# Chlorocebus sabaeus VPS41 (Vacuolar protein sorting-associated protein 41 homolog)

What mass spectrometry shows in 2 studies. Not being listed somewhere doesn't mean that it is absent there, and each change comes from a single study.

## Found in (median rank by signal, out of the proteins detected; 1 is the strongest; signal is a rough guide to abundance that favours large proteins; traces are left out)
Vero E6 cells: rank 1800 of 4000 (1 study)
Vero E6 cells (Chlorocebus sabaeus with Severe acute respiratory syndrome coronavirus 2): rank 2000 of 4300 (1 study)
COS-7 cells: rank 4800 of 7900 (1 study)